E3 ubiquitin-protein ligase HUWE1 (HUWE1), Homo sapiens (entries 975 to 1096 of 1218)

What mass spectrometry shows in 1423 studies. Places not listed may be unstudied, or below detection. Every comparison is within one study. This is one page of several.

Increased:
MRPS27 knockout vs wild type, in human HEK293 cells: 1.6× (n=4)
MRPS31 knockout vs wild type, in human HEK293 cells: 1.6× (n=4)
TSPAN3 overexpression vs CD63 overexpression, in extracellular vesicles from human HEK-293T cells: 3.7× (n=3)
9 days of differentiation vs undifferentiated iPSCs, in human iPSC-derived NGN2-induced glial-free excitatory neurons (igNeurons) differentiated from iPSCs: 1.5× (n=3)
day 7 of neuronal induction vs undifferentiated iPSCs, in human iPSC-derived cells carrying doxycycline-inducible NGN2, cultured feeder-free: 1.7× (n=3)
day 14 of neuronal induction vs undifferentiated iPSCs, in human iPSC-derived cells carrying doxycycline-inducible NGN2, cultured feeder-free: 1.8× (n=3)
TNFα and IL-1β stimulation (14 days) vs unstimulated, in small extracellular vesicles from the supernatant of human iPSC-derived astrocytes: 2.9× (n=5)
ATP6V1E1 knockdown vs non-targeting control, in lysosomes isolated by Lyso-IP from human K562 CRISPRi cells (total lysosomal extract): 1.5× (n=3)
chromophobe renal cell carcinoma tumour vs adjacent healthy kidney tissue, in adjacent non-tumour kidney tissue from patients with chromophobe renal cell carcinoma: 1.8× (n=10)
differentiation day 3 (72 h) vs proliferating myoblasts (day -1), in immortalized human KM155C25 skeletal muscle satellite cells: 1.4× (n=3)
differentiation day 4 (96 h) vs proliferating myoblasts (day -1), in immortalized human KM155C25 skeletal muscle satellite cells: 1.5× (n=3)
hepatocellular carcinoma tumor vs adjacent non-tumor tissue, in liver tissue from patients with hepatocellular carcinoma: 1.6× (n=124)
day 15 of differentiation vs day 0, wild type, in human LUHMES cells differentiated towards neurons in culture: 2.1× (n=3)
MDA-MB-231 triple-negative breast cancer cells vs non-tumorigenic MCF-10A cells, in human MDA-MB-231 breast cancer cells vs human MCF-10A breast epithelial cells: 2.6× (n=9)
HPV8-E7 wild type vs empty vector, in culture supernatant of human N/TERT keratinocytes grown on fibronectin: 1.6× (n=6)
acinar cell carcinoma vs normal, in formalin-fixed paraffin-embedded pancreas tissue from people: 1.6× (n=9)
pancreatoblastoma vs normal, in formalin-fixed paraffin-embedded pancreas tissue from people: 1.6× (n=9)
postoperative leakage vs no leakage, day 1 after surgery, in postoperative abdominal drain fluid from patients after pancreatic surgery: 1.6× (n=14)

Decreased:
CR-1-31-B (10 nM, 36 h) vs DMSO, in human A375 melanoma cells: 1.9× (n=4)
CR-1-31-B (10 nM, 36 h) vs DMSO, in BRAF-inhibitor-resistant human A375R melanoma cells selected with PLX4032: 1.7× (n=4)
5 µM sodium arsenite (24 h) vs untreated, in human BEAS-2B bronchial epithelial cells: 2.2× (n=9)
covalent PIN1 inhibitor CL41 vs DMSO, in cultured human cells: 1.3× (n=2)
conversion into adipocyte-like cells vs non-converted fibroblasts, in normal human dermal fibroblasts cultured in vitro: 1.6× (n=6)
differentiated glioma cells vs glioma stem-like cells, in conditioned medium of patient-derived human glioblastoma cell lines MGG4, MGG6 and MGG8: 15× (n=3)
gefitinib-resistant HCC827/GR vs parental HCC827, in human HCC827 lung adenocarcinoma cells: 1.9× (n=3)
narciclasine (24 h) vs DMSO, in human HMC3 microglial cells: 1.7× (n=3)
PSTK knockout vs wild type, both treated with BSO, in human HT-1080 cells: 1.5× (n=5)
iPSC 201B7 vs parental dermal fibroblasts, in human induced pluripotent stem cells 201B7 vs human dermal fibroblasts HDF1388 in culture: 5.2× (n=3)
day 4 of differentiation vs day 0 iPSCs, in human Ff-I01 iPSCs differentiated into hepatocyte-like cells in 2D culture: 1.6× (n=2)
day 7 of differentiation vs day 0 iPSCs, in human Ff-I01 iPSCs differentiated into hepatocyte-like cells in 2D culture: 2.6× (n=3)
day 9 of differentiation vs day 0 iPSCs, in human Ff-I01 iPSCs differentiated into hepatocyte-like cells in 2D culture: 2.1× (n=3)
day 11 of differentiation vs day 0 iPSCs, in human Ff-I01 iPSCs differentiated into hepatocyte-like cells in 2D culture: 2.2× (n=3); this study has 3 more such comparisons
apical-out suspension culture vs Matrigel culture, both in differentiation medium for 6 days, in human jejunal enteroids derived from adult stem cells: 1.6× (n=4)
radioresistant OE33R vs parental radiosensitive OE33P, in human OE33 oesophageal adenocarcinoma cells: 1.6× (n=4)
500 nM brequinar (7 days) vs DMSO, in human PaTu-8902 pancreatic cancer cells: 1.4× (n=3)
5 uM brequinar (7 days) vs DMSO, in human PaTu-8902 pancreatic cancer cells: 1.4× (n=3)
erythrocytes vs circulating reticulocytes, in human erythrocytes isolated from peripheral blood vs human circulating reticulocytes isolated from peripheral blood: 2.5× (n=4)
FT671 vs DMSO, undifferentiated, in human SH-SY5Y neuroblastoma cells: 1.8× (n=3)
ST8Sia2 siRNA silencing vs transfection reagent alone, both infected with T. cruzi, in human SH-SY5Y neuroblastoma cells infected with Trypanosoma cruzi: 1.7× (n=3)
oxaliplatin vs untreated, both with scramble siRNA, in human SW620 colorectal cancer cells: 2.1× (n=3)
oxaliplatin vs untreated, both with OGT knockdown, in human SW620 colorectal cancer cells: 2.8× (n=3)
squamous cell carcinoma vs basal cell carcinoma, in tumour interstitial fluid from human skin tumour biopsies: 2.2× (n=7)

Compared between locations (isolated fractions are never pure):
embryonal carcinoma cells vs foreskin fibroblasts, in Homo sapiens: 1.8× higher (n=3)
nucleus vs cytosol, resting cells, in Homo sapiens CD4+ T cells: 3.4× lower (n=3)
membrane/organelle fraction vs cytosol, resting cells, in Homo sapiens CD4+ T cells: 2.2× lower (n=3)
isolated cerebral vessels vs bulk cortical tissue, in cortical brain tissue of healthy adult humans: 2× lower (n=4)
nucleus vs cytoplasm in mock-infected cells, in Homo sapiens cultured cells: 13× lower (n=4)
supermeres vs extracellular vesicle pellet, 2D culture, in conditioned medium of human DiFi colorectal cancer cells: 6.8× lower (n=3)
exomeres vs extracellular vesicle pellet, 3D culture, in conditioned medium of human DiFi colorectal cancer cells: 2.3× higher (n=3)
supermeres vs extracellular vesicle pellet, 3D culture, in conditioned medium of human DiFi colorectal cancer cells: quantified only in EV pellet 3D (n=3)
foreskin fibroblasts vs HS980 embryonic stem cells, in Homo sapiens: 1.4× lower (n=3)
HCT116 vs HCT15 cells, both with BSA vehicle, in Homo sapiens: 1.8× lower (n=6)
nuclear fraction vs cytoplasmic fraction, in Homo sapiens HEK293F cells: 3.6× lower (n=4)
hepatic stellate cells vs hepatocytes, in Homo sapiens: 2.5× higher (n=3)
hiPS cells vs HEK293 cells, both carrying inducible KRAB-dCas9, in Homo sapiens: 1.9× higher (n=3)
KURAMOCHI vs OVSAHO cells, in Homo sapiens: 1.6× lower (n=6)
KURAMOCHI vs NIHOVCAR3 cells, in Homo sapiens: 2.1× lower (n=6)
liver sinusoidal endothelial cells vs hepatocytes, in Homo sapiens: 2.6× higher (n=3)
nucleus vs whole cell input, in human neural stem cells: 3.6× lower (n=4)
nucleus vs cytosol, in human neural stem cells: 4.6× lower (n=4)
stroma vs tumor epithelium, in Homo sapiens: 1.7× lower (n=15)
RS4;11 B-ALL cells vs EBV B lymphoblastoid cells, in Homo sapiens cell surface: 2.4× lower (n=3)
small extracellular vesicles vs cell lysate, in human SW480 colorectal cancer cells: 8.5× lower (n=3)
large extracellular vesicles vs cell lysate, in human SW480 colorectal cancer cells: 3.8× lower (n=3)
small membrane-bound remnants vs cell lysate, in human SW480 colorectal cancer cells: 1.6× higher (n=3)
small extracellular vesicles vs cell lysate, in human SW620 colorectal cancer cells: 5.5× lower (n=3)
large extracellular vesicles vs cell lysate, in human SW620 colorectal cancer cells: 2.6× lower (n=3)
extracellular vesicles vs whole cell lysate, in Homo sapiens trophectoderm stem cells: 2.2× lower (n=6)

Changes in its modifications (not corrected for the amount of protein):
K1107 ubiquitination (diGly remnant on lysine) (Q7Z6Z7): CCNF knockout vs wild type, in human SH-SY5Y cells: 1.5× lower (n=4)
K3452 ubiquitylation (GlyGly on lysine) (Q7Z6Z7): atrial fibrillation vs sinus rhythm, in left atrial appendage tissue of patients undergoing cardiac valve surgery: 2.2× lower (n=3)
K3997 ubiquitination (GlyGly-Lys) (Q7Z6Z7): SARS-CoV-2 infection (24 h) vs mock, in human A549-ACE2 cells: 1.7× lower (n=4)
K4221 ubiquitination (GlyGly on lysine) (Q7Z6Z7): 3-IB-PP1 (5 min) vs DMSO, in human TMD8 B-cell lymphoma cells expressing analog-sensitive CSK-T266G: 2.5× higher (n=3)
K988 acetylation (Q7Z6Z7): KANSL2 knockout vs wild type, in human JJN3 multiple myeloma cells: 1.4× higher (n=4)
S1084 phosphorylation (Q7Z6Z7): USP7 inhibitor (2 h) vs untreated, in human retinal pigment epithelial cells: 1.4× lower (n=3)
S1084 phosphorylation (Q7Z6Z7): USP7 inhibitor (4 h) vs untreated, in human retinal pigment epithelial cells: 1.5× lower (n=2)
S1084 phosphorylation (Q7Z6Z7): LB-100 (4 µM, 12 h) vs untreated, in human SW-480 colorectal adenocarcinoma cells: 3.5× higher (n=4)
S1368 phosphorylation (Q7Z6Z7): SARS-CoV-2 infection (24 h) vs mock, in human A549-ACE2 cells: 2.3× higher (n=3)
S1368 phosphorylation (Q7Z6Z7): CRP-XL (10 µg/ml, 5 min) vs resting, in washed blood platelets from healthy adult volunteers: 4.4× higher (n=5)
S1368 phosphorylation (Q7Z6Z7): 10% serum (10 min) vs untreated, in human cardiac myocytes (HCM) in culture: 4.9× higher (n=4)
S1368 phosphorylation (Q7Z6Z7): okadaic acid vs untreated, in human retinal pigment epithelial cells: 1.5× higher (n=3)
S1368 phosphorylation (Q7Z6Z7): LB-100 (4 µM, 12 h) vs untreated, in human SW-480 colorectal adenocarcinoma cells: 2.7× higher (n=4)
S1368 phosphorylation (Q7Z6Z7): ionizing irradiation vs untreated, urea lysis, in human U2OS osteosarcoma cells: 2.4× higher (n=3)
S1368 phosphorylation (Q7Z6Z7): ionizing irradiation vs untreated, RNA-Bee lysis, in human U2OS osteosarcoma cells: 2.5× higher (n=3)
S1382 phosphorylation (Q7Z6Z7): okadaic acid vs untreated, in human retinal pigment epithelial cells: 1.6× higher (n=3)
S1395 phosphorylation (Q7Z6Z7): CT45 siRNA vs control siRNA, carboplatin, in human 59M ovarian cancer cells: 2.3× higher (n=4)
S1395 phosphorylation (Q7Z6Z7): USP7 inhibitor (2 h) vs untreated, in human retinal pigment epithelial cells: 1.4× lower (n=3)
S1395 phosphorylation (Q7Z6Z7): USP7 inhibitor (4 h) vs untreated, in human retinal pigment epithelial cells: 1.5× lower (n=2)
S1395 phosphorylation (Q7Z6Z7): okadaic acid vs untreated, in human retinal pigment epithelial cells: 1.4× lower (n=3)
S1395 phosphorylation (Q7Z6Z7): DYRK1B-SFB overexpression (doxycycline, 36 h) vs DYRK1B control line, in human RPE1 epithelial cells: 1.6× higher (n=2)
S1395 phosphorylation (Q7Z6Z7): 10 µM L41 (72 h) vs untreated, in human U251 glioblastoma cells: 1.8× lower (n=4)
S1395 phosphorylation (Q7Z6Z7): 10 µM ALGERNON (72 h) vs untreated, in human U251 glioblastoma cells: 1.6× lower (n=4)
S1695 phosphorylation (Q7Z6Z7): vvDD-IL2 vaccinia virus infection vs mock, in human PANC-1 pancreatic carcinoma cells: 1.6× higher (n=4)
S1903 phosphorylation (Q7Z6Z7): activation for 6 h vs unstimulated, in human Jurkat T cells: 4.5× higher (n=3)
S1903 phosphorylation (Q7Z6Z7): activation for 18 h vs unstimulated, in human Jurkat T cells: 2.2× higher (n=3)
S1903 phosphorylation (Q7Z6Z7): vvDD-IL2 vaccinia virus infection vs mock, in human PANC-1 pancreatic carcinoma cells: 1.4× lower (n=4)
S1903 phosphorylation (Q7Z6Z7): LB-100 (4 µM, 12 h) vs untreated, in human SW-480 colorectal adenocarcinoma cells: 10× higher (n=4)
S1907 phosphorylation (Q7Z6Z7): hypoxia and glucose deprivation vs normoxia and glucose-replete, in human 5637 bladder cancer cells: 1.5× higher (n=3)
S1907 phosphorylation (Q7Z6Z7): CT45 siRNA vs control siRNA, untreated, in human 59M ovarian cancer cells: 1.7× lower (n=4)
S1907 phosphorylation (Q7Z6Z7): CRP-XL (10 µg/ml, 5 min) vs resting, in washed blood platelets from healthy adult volunteers: 1.3× lower (n=5)
S1907 phosphorylation (Q7Z6Z7): orthochromatic stage vs polychromatophilic stage, in FACS-sorted erythroid cells from in vitro differentiation of human CD34+ hematopoietic stem and progenitor cells: 1.8× higher (n=4)
S1907 phosphorylation (Q7Z6Z7): MRTX1257 (24 h) vs DMSO, in human NCI-H358 lung cancer cells: 1.3× higher (n=4)
S1907 phosphorylation (Q7Z6Z7): monkeypox virus infection (24 h) vs mock, in human foreskin fibroblast HFF-1 cells: 1.7× lower (n=5)
S1907 phosphorylation (Q7Z6Z7): kinase-dead DYRK1A(K188R)-SFB vs wild-type DYRK1A-SFB overexpression, in human RPE-1 retinal pigment epithelial cells: 1.4× lower (n=4)
S2052 phosphorylation (Q7Z6Z7): 4 days vs 0 min of differentiation, in human pluripotent stem cells differentiating into cerebral organoids: 1.3× higher (n=4)
S2052 phosphorylation (Q7Z6Z7): 8 days vs 0 min of differentiation, in human pluripotent stem cells differentiating into cerebral organoids: 1.4× higher (n=4)
S2262 phosphorylation (Q7Z6Z7): 30 min anti-IgM stimulation vs unstimulated, both with DMSO solvent, in human BL-2 Burkitt lymphoma cells: 1.6× higher (n=2)
S2266 phosphorylation (Q7Z6Z7): 10% serum (10 min) vs untreated, in human ML-1 cells: 28× higher (n=4)
S2266 phosphorylation (Q7Z6Z7): vvDD-IL2 vaccinia virus infection vs mock, in human PANC-1 pancreatic carcinoma cells: 2.2× higher (n=4)
S2266 phosphorylation (Q7Z6Z7): DYRK1A(WT)-SFB overexpression vs parental, in human RPE-1 retinal pigment epithelial cells: 1.4× lower (n=4)
S2266 phosphorylation (Q7Z6Z7): LB-100 (4 µM, 12 h) vs untreated, in human SW-480 colorectal adenocarcinoma cells: 1.9× higher (n=4)
S2266 phosphorylation (Q7Z6Z7): TNF plus Smac mimetic plus IDN-6556 vs TNF plus Smac mimetic (3 h), in human U937 cells (control clones): 3.9× lower (n=7)
S2362 phosphorylation (Q7Z6Z7): SARS-CoV-2 infection (24 h) vs mock, in human A549-ACE2 cells: 1.7× lower (n=3)
S2362 phosphorylation (Q7Z6Z7): USP7 inhibitor (4 h) vs untreated, in human retinal pigment epithelial cells: 1.7× lower (n=2)
S2362 phosphorylation (Q7Z6Z7): okadaic acid vs untreated, in human retinal pigment epithelial cells: 1.8× lower (n=3)
S2362 phosphorylation (Q7Z6Z7): DYRK1B-SFB overexpression (doxycycline, 36 h) vs DYRK1B control line, in human RPE1 epithelial cells: 1.3× lower (n=2)
S2362 phosphorylation (Q7Z6Z7): DYRK1A(WT)-SFB overexpression vs parental, in human RPE-1 retinal pigment epithelial cells: 1.4× lower (n=4)
S2362 phosphorylation (Q7Z6Z7): kinase-dead DYRK1A(K188R)-SFB vs wild-type DYRK1A-SFB overexpression, in human RPE-1 retinal pigment epithelial cells: 1.3× higher (n=4)
S2362 phosphorylation (Q7Z6Z7): SCF (30 min) vs untreated, in human skin-derived mast cells cultured from skin: 2.4× lower (n=3)
S2362 phosphorylation (Q7Z6Z7): SCF (30 min) vs untreated, in human skin-derived mast cells cultured from foreskin tissue: 2.4× lower (n=3)
S2365 phosphorylation (Q7Z6Z7): SARS-CoV-2 infection (24 h) vs mock, in human A549-ACE2 cells: 1.8× lower (n=3)
S2365 phosphorylation (Q7Z6Z7): CRP-XL (10 µg/ml, 5 min) vs resting, in washed blood platelets from healthy adult volunteers: 1.6× lower (n=5)
S2365 phosphorylation (Q7Z6Z7): monkeypox virus infection (24 h) vs mock, in human foreskin fibroblast HFF-1 cells: 3× lower (n=5)